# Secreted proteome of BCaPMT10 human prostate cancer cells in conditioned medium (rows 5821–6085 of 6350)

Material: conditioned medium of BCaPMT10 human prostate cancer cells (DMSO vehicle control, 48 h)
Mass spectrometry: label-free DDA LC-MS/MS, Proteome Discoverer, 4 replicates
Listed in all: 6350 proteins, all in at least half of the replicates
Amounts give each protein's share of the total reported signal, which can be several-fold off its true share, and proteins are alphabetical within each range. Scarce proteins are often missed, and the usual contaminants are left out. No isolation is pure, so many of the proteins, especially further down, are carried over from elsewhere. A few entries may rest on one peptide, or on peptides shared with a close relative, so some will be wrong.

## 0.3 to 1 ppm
ABCB6 – ATP-binding cassette sub-family B member 6 [Q9NP58]  annotated in: cell membrane and mitochondrion
ACAA2 – 3-ketoacyl-CoA thiolase, mitochondrial [P42765]  annotated in: mitochondrion
ACAP3 – Arf-GAP with coiled-coil, ANK repeat and PH domain-containing protein 3 [Q96P50]
ACSS2 – Acetyl-coenzyme A synthetase, cytoplasmic [Q9NR19]  annotated in: cytoplasm and cytosol
ADAMTS19 – A disintegrin and metalloproteinase with thrombospondin motifs 19 [Q8TE59]  annotated in: secreted and extracellular space
ADAMTSL3 – ADAMTS-like protein 3 [P82987]  annotated in: secreted and extracellular space
AKAP11 – A-kinase anchor protein 11 [Q9UKA4]  annotated in: cytoplasm and cytoskeleton
AMPD3 – AMP deaminase 3 [Q01432]
ANKZF1 – tRNA endonuclease ANKZF1 [Q9H8Y5]  annotated in: cytoplasm
APBB1 – Amyloid beta precursor protein binding family B member 1 [O00213]  annotated in: cell membrane and cytoplasm
APOL1 – Apolipoprotein L1 [O14791]  annotated in: secreted
ARHGAP27 – Rho GTPase-activating protein 27 [Q6ZUM4]  annotated in: cytoplasm and membrane
ARPIN – Arpin [Q7Z6K5]  annotated in: cell projection and lamellipodium
ASAP2 – Arf-GAP with SH3 domain, ANK repeat and PH domain-containing protein 2 [O43150]  annotated in: cytoplasm and Golgi
ASF1A – Histone chaperone ASF1A [Q9Y294]  annotated in: nucleus and chromosome
ASF1B – Histone chaperone ASF1B [Q9NVP2]  annotated in: nucleus and cytoplasm
ASRGL1 – Isoaspartyl peptidase/L-asparaginase [Q7L266]  annotated in: cytoplasm
ATN1 – Atrophin-1 [P54259]  annotated in: nucleus and cytoplasm
ATP1B4 – Protein ATP1B4 [Q9UN42]  annotated in: nucleus
ATP2B4 – Plasma membrane calcium-transporting ATPase 4 [P23634]  annotated in: cell membrane and cell projection
ATP4A – Potassium-transporting ATPase alpha chain 1 [P20648]  annotated in: apical cell membrane
ATR – Serine/threonine-protein kinase ATR [Q13535]  annotated in: nucleus and chromosome
ATXN3 – Ataxin-3 [P54252]  annotated in: nucleus and lysosome
AURKC – Aurora kinase C [Q9UQB9]  annotated in: nucleus and chromosome
BAG4 – BAG family molecular chaperone regulator 4 [O95429]  annotated in: cytoplasm
BET1L – BET1-like protein [Q9NYM9]  annotated in: Golgi
BICD1 – Protein bicaudal D homolog 1 [Q96G01]  annotated in: Golgi
BRDT – Bromodomain testis-specific protein [Q58F21]  annotated in: nucleus
C11orf98 – Uncharacterized protein C11orf98 [E9PRG8]
C18orf32 – UPF0729 protein C18orf32 [Q8TCD1]  annotated in: endoplasmic reticulum and lipid droplet
C2orf78 – Uncharacterized protein C2orf78 [A6NCI8]
C5orf52 – Uncharacterized protein C5orf52 [A6NGY3]
CACNA1C – Voltage-dependent L-type calcium channel subunit alpha-1C [Q13936]  annotated in: cell membrane and sarcolemma
CACNA1H – Voltage-dependent T-type calcium channel subunit alpha-1H [O95180]  annotated in: cell membrane
CALML4 – Calmodulin-like protein 4 [Q96GE6]  annotated in: cell projection and microvillus
CCDC102B – Coiled-coil domain-containing protein 102B [Q68D86]  annotated in: cytoplasm and cytoskeleton
CCDC68 – Coiled-coil domain-containing protein 68 [Q9H2F9]  annotated in: cytoplasm and cytoskeleton
CDC16 – Cell division cycle protein 16 homolog [Q13042]  annotated in: cytoplasm and cytoskeleton
CDC45 – Cell division control protein 45 homolog [O75419]  annotated in: nucleus and chromosome
CEBPZOS – Protein CEBPZOS [A8MTT3]  annotated in: mitochondrion
CELF2 – CUGBP Elav-like family member 2 [O95319]  annotated in: nucleus and cytoplasm
CELSR1 – Cadherin EGF LAG seven-pass G-type receptor 1 [Q9NYQ6]  annotated in: cell membrane
CERS6 – Ceramide synthase 6 [Q6ZMG9]  annotated in: endoplasmic reticulum
CGAS – Cyclic GMP-AMP synthase [Q8N884]  annotated in: nucleus and chromosome
CHD3 – Chromodomain-helicase-DNA-binding protein 3 [Q12873]  annotated in: nucleus and pml body
CIB1 – Calcium and integrin-binding protein 1 [Q99828]  annotated in: membrane and cell membrane
CKS2 – Cyclin-dependent kinases regulatory subunit 2 [P33552]
CNOT11 – CCR4-NOT transcription complex subunit 11 [Q9UKZ1]  annotated in: cytoplasm and nucleus
CNTNAP2 – Contactin-associated protein-like 2 [Q9UHC6]  annotated in: membrane and cell projection
COL4A6 – Collagen alpha-6(IV) chain [Q14031]  annotated in: secreted and extracellular space
COL6A6 – Collagen alpha-6(VI) chain [A6NMZ7]  annotated in: secreted and extracellular space
COQ8A – Atypical kinase COQ8A, mitochondrial [Q8NI60]  annotated in: mitochondrion
CPLANE1 – Ciliogenesis and planar polarity effector 1 [Q9H799]  annotated in: membrane and cell projection
CRLF2 – Cytokine receptor-like factor 2 [Q9HC73]  annotated in: cell membrane and secreted
CTPS2 – CTP synthase 2 [Q9NRF8]
CUX2 – Homeobox protein cut-like 2 [O14529]  annotated in: nucleus
CYSTM1 – Cysteine-rich and transmembrane domain-containing protein 1 [Q9H1C7]  annotated in: membrane
DAPK1 – Death-associated protein kinase 1 [P53355]  annotated in: cytoplasm and cytoskeleton
DCAKD – Dephospho-CoA kinase domain-containing protein [Q8WVC6]
DDC – Aromatic-L-amino-acid decarboxylase [P20711]
DDX4 – Probable ATP-dependent RNA helicase DDX4 [Q9NQI0]  annotated in: cytoplasm and perinuclear region
DENND2D – DENN domain-containing protein 2D [Q9H6A0]  annotated in: cytoplasm
DIS3L – DIS3-like exonuclease 1 [Q8TF46]  annotated in: cytoplasm
DOCK6 – Dedicator of cytokinesis protein 6 [Q96HP0]  annotated in: cytoplasm and perinuclear region
DPCD – Protein DPCD [Q9BVM2]
DPF2 – Zinc finger protein ubi-d4 [Q92785]  annotated in: nucleus and cytoplasm
DUS2 – tRNA-dihydrouridine(20) synthase [NAD(P)+]-like [Q9NX74]  annotated in: cytoplasm and endoplasmic reticulum
DUSP11 – RNA/RNP complex-1-interacting phosphatase [O75319]  annotated in: nucleus
DUX1 – Double homeobox protein 1 [O43812]  annotated in: nucleus
DUX5 – Double homeobox protein 5 [Q96PT3]  annotated in: nucleus
DYNLT1 – Dynein light chain Tctex-type 1 [P63172]  annotated in: Golgi and cytoplasm
EFCAB14 – EF-hand calcium-binding domain-containing protein 14 [O75071]
EPS15L1 – Epidermal growth factor receptor substrate 15-like 1 [Q9UBC2]  annotated in: cell membrane and nucleus
FADS1 – Acyl-CoA (8-3)-desaturase [O60427]  annotated in: endoplasmic reticulum and mitochondrion
FAM110A – Protein FAM110A [Q9BQ89]  annotated in: cytoplasm and cytoskeleton
FAM111A – Serine protease FAM111A [Q96PZ2]  annotated in: nucleus and chromosome
FAM135A – Protein FAM135A [Q9P2D6]
FAM217B – Protein FAM217B [Q9NTX9]
FAM222B – Protein FAM222B [Q8WU58]
FCF1 – rRNA-processing protein FCF1 homolog [Q9Y324]  annotated in: nucleus and nucleolus
FDX2 – Ferredoxin-2, mitochondrial [Q6P4F2]  annotated in: mitochondrion
FGFBP3 – Fibroblast growth factor-binding protein 3 [Q8TAT2]  annotated in: secreted
FRG1 – Protein FRG1 [Q14331]  annotated in: nucleus and cajal body
GAB3 – GRB2-associated-binding protein 3 [Q8WWW8]
GET4 – Golgi to ER traffic protein 4 homolog [Q7L5D6]  annotated in: cytoplasm and cytosol
GFRAL – GDNF family receptor alpha-like [Q6UXV0]  annotated in: cell membrane
GLB1L2 – Beta-galactosidase-1-like protein 2 [Q8IW92]  annotated in: secreted
GNA13 – Guanine nucleotide-binding protein subunit alpha-13 [Q14344]  annotated in: cell membrane and melanosome
GNPTG – N-acetylglucosamine-1-phosphotransferase subunit gamma [Q9UJJ9]  annotated in: secreted and Golgi
GOLM2 – Protein GOLM2 [Q6P4E1]  annotated in: membrane
GPR89B – Golgi pH regulator B [P0CG08]  annotated in: Golgi
GPRC5C – G-protein coupled receptor family C group 5 member C [Q9NQ84]  annotated in: cell membrane and cytoplasmic vesicle membrane
GSKIP – GSK3B-interacting protein [Q9P0R6]  annotated in: cytoplasm and nucleus
H2BC19P – Putative histone H2B type 2-D [Q6DRA6]  annotated in: nucleus and chromosome
H2BC20P – Putative histone H2B type 2-C [Q6DN03]  annotated in: nucleus and chromosome
H6PD – GDH/6PGL endoplasmic bifunctional protein [O95479]  annotated in: endoplasmic reticulum
HACL1 – 2-hydroxyacyl-CoA lyase 1 [Q9UJ83]  annotated in: peroxisome
HERC2 – E3 ubiquitin-protein ligase HERC2 [O95714]  annotated in: cytoplasm and cytoskeleton
HIRIP3 – HIRA-interacting protein 3 [Q9BW71]  annotated in: nucleus
HSPA1L – Heat shock 70 kDa protein 1-like [P34931]
IAH1 – Isoamyl acetate-hydrolyzing esterase 1 homolog [Q2TAA2]
IFT27 – Intraflagellar transport protein 27 homolog [Q9BW83]  annotated in: cell projection and cilium
IGLL5 – Immunoglobulin lambda-like polypeptide 5 [B9A064]  annotated in: secreted
ILDR2 – Immunoglobulin-like domain-containing receptor 2 [Q71H61]  annotated in: endoplasmic reticulum and cell junction
IMP3 – U3 small nucleolar ribonucleoprotein protein IMP3 [Q9NV31]  annotated in: nucleus and nucleolus
INPPL1 – Phosphatidylinositol 3,4,5-trisphosphate 5-phosphatase 2 [O15357]  annotated in: cytoplasm and cytosol
INTS14 – Integrator complex subunit 14 [Q96SY0]  annotated in: nucleus
INTS3 – Integrator complex subunit 3 [Q68E01]  annotated in: nucleus and cytoplasm
IRF2BP2 – Interferon regulatory factor 2-binding protein 2 [Q7Z5L9]  annotated in: cytoplasm and nucleus
IRS1 – Insulin receptor substrate 1 [P35568]  annotated in: cytoplasm and nucleus
KDM3B – Lysine-specific demethylase 3B [Q7LBC6]  annotated in: nucleus
KIF2C – Kinesin-like protein KIF2C [Q99661]  annotated in: cytoplasm and cytoskeleton
KIF9 – Kinesin-like protein KIF9 [Q9HAQ2]  annotated in: cytoplasm and cytoskeleton
KIFAP3 – Kinesin-associated protein 3 [Q92845]
KIRREL3 – Kin of IRRE-like protein 3 [Q8IZU9]  annotated in: cell membrane and secreted
KLF14 – Krueppel-like factor 14 [Q8TD94]  annotated in: nucleus
KLF3 – Krueppel-like factor 3 [P57682]  annotated in: nucleus
KRI1 – Protein KRI1 homolog [Q8N9T8]
LAMTOR3 – Ragulator complex protein LAMTOR3 [Q9UHA4]  annotated in: late endosome membrane
LAMTOR5 – Ragulator complex protein LAMTOR5 [O43504]  annotated in: lysosome and cytoplasm
LIG1 – DNA ligase 1 [P18858]  annotated in: nucleus
LMOD3 – Leiomodin-3 [Q0VAK6]  annotated in: cytoplasm and myofibril
LPGAT1 – Acyl-CoA:lysophosphatidylglycerol acyltransferase 1 [Q92604]  annotated in: endoplasmic reticulum
LRP6 – Low-density lipoprotein receptor-related protein 6 [O75581]  annotated in: cell membrane and endoplasmic reticulum
LRRC20 – Leucine-rich repeat-containing protein 20 [Q8TCA0]
LTV1 – Protein LTV1 homolog [Q96GA3]  annotated in: cytoplasm
LYRM2 – LYR motif-containing protein 2 [Q9NU23]  annotated in: mitochondrion
LZTFL1 – Leucine zipper transcription factor-like protein 1 [Q9NQ48]  annotated in: cytoplasm
LZTR1 – Leucine-zipper-like transcriptional regulator 1 [Q8N653]  annotated in: endomembrane system and recycling endosome
MACIR – Macrophage immunometabolism regulator [Q96GV9]  annotated in: cytoplasm and cell projection
MAL2 – Protein MAL2 [Q969L2]  annotated in: cell membrane and apical cell membrane
MAP1LC3B – Microtubule-associated protein 1 light chain 3 beta [Q9GZQ8]  annotated in: cytoplasmic vesicle and autophagosome membrane
MAP1LC3B2 – Microtubule-associated protein 1 light chain 3 beta 2 [A6NCE7]  annotated in: cytoplasmic vesicle and autophagosome membrane
MAX – Protein max [P61244]  annotated in: nucleus and cell projection
MB21D2 – Nucleotidyltransferase MB21D2 [Q8IYB1]
MBD1 – Methyl-CpG-binding domain protein 1 [Q9UIS9]  annotated in: nucleus and chromosome
MBNL3 – Muscleblind-like protein 3 [Q9NUK0]  annotated in: nucleus and cytoplasm
MCC – Colorectal mutant cancer protein [P23508]  annotated in: cell membrane and cell projection
MEAF6 – Chromatin modification-related protein MEAF6 [Q9HAF1]  annotated in: nucleus and nucleolus
MECP2 – Methyl-CpG-binding protein 2 [P51608]  annotated in: nucleus
MICU1 – Calcium uptake protein 1, mitochondrial [Q9BPX6]  annotated in: mitochondrion
MICU2 – Calcium uptake protein 2, mitochondrial [Q8IYU8]  annotated in: mitochondrion
MIEN1 – Migration and invasion enhancer 1 [Q9BRT3]  annotated in: cytoplasm and cytosol
MLKL – Mixed lineage kinase domain-like protein [Q8NB16]  annotated in: cytoplasm and cell membrane
MPDU1 – Mannose-P-dolichol utilization defect 1 protein [O75352]  annotated in: membrane
MPHOSPH9 – M-phase phosphoprotein 9 [Q99550]  annotated in: cytoplasm and cytoskeleton
MRPS14 – Small ribosomal subunit protein uS14m [O60783]  annotated in: mitochondrion
MST1L – Putative macrophage stimulating 1-like protein [Q2TV78]  annotated in: secreted
MTERF2 – Transcription termination factor 2, mitochondrial [Q49AM1]  annotated in: mitochondrion
MTFR1 – Mitochondrial fission regulator 1 [Q15390]  annotated in: mitochondrion
MTHFS – 5-formyltetrahydrofolate cyclo-ligase [P49914]  annotated in: cytoplasm
MUC5AC – Mucin-5AC [P98088]  annotated in: secreted
MUC6 – Mucin-6 [Q6W4X9]  annotated in: secreted
MYLK – Myosin light chain kinase, smooth muscle [Q15746]  annotated in: cytoplasm and cell projection
NAF1 – H/ACA ribonucleoprotein complex non-core subunit NAF1 [Q96HR8]  annotated in: cytoplasm and nucleus
NCK2 – Cytoplasmic protein NCK2 [O43639]  annotated in: cytoplasm and endoplasmic reticulum
NCOR2 – Nuclear receptor corepressor 2 [Q9Y618]  annotated in: nucleus
NDC80 – Kinetochore protein NDC80 homolog [O14777]  annotated in: nucleus and chromosome
NDUFA11 – NADH dehydrogenase [ubiquinone] 1 alpha subcomplex subunit 11 [Q86Y39]  annotated in: mitochondrion
NECAB2 – N-terminal EF-hand calcium-binding protein 2 [Q7Z6G3]  annotated in: cytoplasm and cell projection
NEMP1 – Nuclear envelope integral membrane protein 1 [O14524]  annotated in: nucleus
NHERF2 – Na(+)/H(+) exchange regulatory cofactor NHE-RF2 [Q15599]  annotated in: endomembrane system and nucleus
NLRP3 – NACHT, LRR and PYD domains-containing protein 3 [Q96P20]  annotated in: cytoplasm and cytosol
NOP10 – H/ACA ribonucleoprotein complex subunit 3 [Q9NPE3]  annotated in: nucleus and nucleolus
NR3C1 – Glucocorticoid receptor [P04150]  annotated in: cytoplasm and nucleus
NSMCE1 – Non-structural maintenance of chromosomes element 1 homolog [Q8WV22]  annotated in: nucleus and chromosome
OGFOD3 – 2-oxoglutarate and iron-dependent oxygenase domain-containing protein 3 [Q6PK18]  annotated in: membrane
OSBPL2 – Oxysterol-binding protein-related protein 2 [Q9H1P3]  annotated in: cytoplasm and cytosol
OTOF – Otoferlin [Q9HC10]  annotated in: cytoplasmic vesicle and secretory vesicle
P0DOX8 – Immunoglobulin lambda-1 light chain  annotated in: secreted and cell membrane
PARVB – Beta-parvin [Q9HBI1]  annotated in: cell junction and focal adhesion
PCCA – Propionyl-CoA carboxylase alpha chain, mitochondrial [P05165]  annotated in: mitochondrion
PCDHB9 – Protocadherin beta-9 [Q9Y5E1]  annotated in: cell membrane
PDE12 – 2',5'-phosphodiesterase 12 [Q6L8Q7]  annotated in: mitochondrion
PDE1B – Dual specificity calcium/calmodulin-dependent 3',5'-cyclic nucleotide phosphodiesterase 1B [Q01064]  annotated in: cytoplasm and cytosol
PEX14 – Peroxisomal membrane protein PEX14 [O75381]  annotated in: peroxisome
PLCL2 – Inactive phospholipase C-like protein 2 [Q9UPR0]  annotated in: cytoplasm
PLEKHA6 – Pleckstrin homology domain-containing family A member 6 [Q9Y2H5]
PLPPR4 – Phospholipid phosphatase-related protein type 4 [Q7Z2D5]  annotated in: postsynaptic density membrane
PLSCR3 – Phospholipid scramblase 3 [Q9NRY6]  annotated in: mitochondrion and nucleus
POMK – Protein O-mannose kinase [Q9H5K3]  annotated in: endoplasmic reticulum
PON2 – Serum paraoxonase/arylesterase 2 [Q15165]  annotated in: membrane
POP7 – Ribonuclease P protein subunit p20 [O75817]  annotated in: nucleus and nucleolus
PPP4R4 – Serine/threonine-protein phosphatase 4 regulatory subunit 4 [Q6NUP7]  annotated in: cytoplasm
PRAF2 – PRA1 family protein 2 [O60831]  annotated in: endosome membrane
PRICKLE1 – Prickle-like protein 1 [Q96MT3]  annotated in: nucleus and cytoplasm
PRPSAP1 – Phosphoribosyl pyrophosphate synthase-associated protein 1 [Q14558]
PRRC2A – Protein PRRC2A [P48634]  annotated in: cytoplasm and nucleus
PTCD1 – Pentatricopeptide repeat-containing protein 1, mitochondrial [O75127]  annotated in: mitochondrion
PTPRU – Receptor-type tyrosine-protein phosphatase U [Q92729]  annotated in: cell junction and cell membrane
PUM1 – Pumilio homolog 1 [Q14671]  annotated in: cytoplasm and p-body
PUS7 – Pseudouridylate synthase 7 homolog [Q96PZ0]  annotated in: nucleus
RAI14 – Ankycorbin [Q9P0K7]  annotated in: cytoplasm and cytoskeleton
RBM42 – RNA-binding protein 42 [Q9BTD8]  annotated in: nucleus and cytoplasm
REEP4 – Receptor expression-enhancing protein 4 [Q9H6H4]  annotated in: endoplasmic reticulum
RGN – Regucalcin [Q15493]  annotated in: cytoplasm
RPRD1A – Regulation of nuclear pre-mRNA domain-containing protein 1A [Q96P16]  annotated in: nucleus
RSL24D1 – Probable ribosome biogenesis protein RLP24 [Q9UHA3]  annotated in: nucleus and nucleolus
RTKN – Rhotekin [Q9BST9]
SCN4B – Sodium channel regulatory subunit beta-4 [Q8IWT1]  annotated in: cell membrane
SCN8A – Sodium channel protein type 8 subunit alpha [Q9UQD0]  annotated in: cell membrane and cell projection
SDHAF2 – Succinate dehydrogenase assembly factor 2, mitochondrial [Q9NX18]  annotated in: mitochondrion
SEC14L3 – SEC14-like protein 3 [Q9UDX4]
SERPINB11 – Serpin B11 [Q96P15]  annotated in: cytoplasm
SERTAD2 – SERTA domain-containing protein 2 [Q14140]  annotated in: nucleus and cytoplasm
SETD7 – Histone-lysine N-methyltransferase SETD7 [Q8WTS6]  annotated in: nucleus and chromosome
SFXN2 – Sideroflexin-2 [Q96NB2]  annotated in: mitochondrion
SGMS1 – Phosphatidylcholine:ceramide cholinephosphotransferase 1 [Q86VZ5]  annotated in: Golgi
SGPP1 – Sphingosine-1-phosphate phosphatase 1 [Q9BX95]  annotated in: endoplasmic reticulum and cell membrane
SLC16A3 – Monocarboxylate transporter 4 [O15427]  annotated in: cell membrane and basolateral cell membrane
SLC22A1 – Solute carrier family 22 member 1 [O15245]  annotated in: basolateral cell membrane and apical cell membrane
SLC25A15 – Mitochondrial ornithine transporter 1 [Q9Y619]  annotated in: mitochondrion
SLC25A20 – Mitochondrial carnitine/acylcarnitine carrier protein [O43772]  annotated in: mitochondrion
SLC2A6 – Solute carrier family 2, facilitated glucose transporter member 6 [Q9UGQ3]  annotated in: lysosome
SLC30A9 – Proton-coupled zinc antiporter SLC30A9, mitochondrial [Q6PML9]  annotated in: mitochondrion and nucleus
SLFN13 – Schlafen family member 13 [Q68D06]  annotated in: cytoplasm
SMC1B – Structural maintenance of chromosomes protein 1B [Q8NDV3]  annotated in: nucleus and chromosome
SNX33 – Sorting nexin-33 [Q8WV41]  annotated in: cytoplasm and cytosol
SOCS7 – Suppressor of cytokine signaling 7 [O14512]  annotated in: cytoplasm and nucleus
SREK1 – Splicing regulatory glutamine/lysine-rich protein 1 [Q8WXA9]  annotated in: nucleus
ST3GAL4 – CMP-N-acetylneuraminate-beta-galactosamide-alpha-2,3-sialyltransferase 4 [Q11206]  annotated in: Golgi and secreted
STARD10 – START domain-containing protein 10 [Q9Y365]  annotated in: cell projection and cilium
STK3 – Serine/threonine-protein kinase 3 [Q13188]  annotated in: cytoplasm and nucleus
SUMF1 – Formylglycine-generating enzyme [Q8NBK3]  annotated in: endoplasmic reticulum
TBC1D25 – TBC1 domain family member 25 [Q3MII6]  annotated in: cytoplasm and cytoplasmic vesicle
TCERG1L – Transcription elongation regulator 1-like protein [Q5VWI1]
TCHH – Trichohyalin [Q07283]
TCHP – Trichoplein keratin filament-binding protein [Q9BT92]  annotated in: cytoplasm and cytoskeleton
TCTN3 – Tectonic-3 [Q6NUS6]  annotated in: membrane
TEKT5 – Tektin-5 [Q96M29]  annotated in: cytoplasm and cytoskeleton
TEX15 – Testis-expressed protein 15 [Q9BXT5]  annotated in: cytoplasm and nucleus
TEX52 – Testis-expressed protein 52 [A6NCN8]
TIMELESS – Protein timeless homolog [Q9UNS1]  annotated in: nucleus and chromosome
TIMMDC1 – Complex I assembly factor TIMMDC1, mitochondrial [Q9NPL8]  annotated in: mitochondrion
TMEM126B – Complex I assembly factor TMEM126B, mitochondrial [Q8IUX1]  annotated in: mitochondrion
TMEM167B – Protein kish-B [Q9NRX6]  annotated in: Golgi
TMEM178B – Transmembrane protein 178B [H3BS89]  annotated in: membrane
TMSB4Y – Thymosin beta-4, Y-chromosomal [O14604]  annotated in: cytoplasm and cytoskeleton
TMX4 – Thioredoxin-related transmembrane protein 4 [Q9H1E5]  annotated in: nucleus and endoplasmic reticulum
TOP3B – DNA topoisomerase 3-beta-1 [O95985]
TP53RK – EKC/KEOPS complex subunit TP53RK [Q96S44]  annotated in: cytoplasm and nucleus
TRIM33 – E3 ubiquitin-protein ligase TRIM33 [Q9UPN9]  annotated in: nucleus
TRPC4 – Short transient receptor potential channel 4 [Q9UBN4]  annotated in: cell membrane
TRPS1 – Zinc finger transcription factor Trps1 [Q9UHF7]  annotated in: nucleus
TSGA10 – Testis-specific gene 10 protein [Q9BZW7]  annotated in: cytoplasm and cytoskeleton
TTLL3 – Tubulin monoglycylase TTLL3 [Q9Y4R7]  annotated in: cytoplasm and cytoskeleton
TUBAL3 – Tubulin alpha chain-like 3 [A6NHL2]  annotated in: cytoplasm and cytoskeleton
TYW3 – tRNA wybutosine-synthesizing protein 3 homolog [Q6IPR3]
UBE2R2 – Ubiquitin-conjugating enzyme E2 R2 [Q712K3]
UFC1 – Ubiquitin-fold modifier-conjugating enzyme 1 [Q9Y3C8]
UNC13D – Protein unc-13 homolog D [Q70J99]  annotated in: cytoplasm and membrane
UPK3B – Uroplakin-3b [Q9BT76]  annotated in: cell membrane
VPS36 – Vacuolar protein-sorting-associated protein 36 [Q86VN1]  annotated in: cytoplasm and endosome
VPS37A – Vacuolar protein sorting-associated protein 37A [Q8NEZ2]  annotated in: late endosome membrane and nucleus
VPS72 – Vacuolar protein sorting-associated protein 72 homolog [Q15906]  annotated in: nucleus
WASHC4 – WASH complex subunit 4 [Q2M389]  annotated in: early endosome
WBP1 – WW domain-binding protein 1 [Q96G27]
WDR33 – pre-mRNA 3' end processing protein WDR33 [Q9C0J8]  annotated in: nucleus
XNDC1N – Protein XNDC1N [Q6ZNB5]
ZBED2 – Zinc finger BED domain-containing protein 2 [Q9BTP6]  annotated in: nucleus
ZC3HC1 – Zinc finger C3HC-type protein 1 [Q86WB0]  annotated in: nucleus
ZHX1 – Zinc fingers and homeoboxes protein 1 [Q9UKY1]  annotated in: nucleus
ZMAT2 – Zinc finger matrin-type protein 2 [Q96NC0]  annotated in: nucleus
ZNF362 – Zinc finger protein 362 [Q5T0B9]  annotated in: nucleus
ZNF706 – Zinc finger protein 706 [Q9Y5V0]  annotated in: cytoplasm and nucleus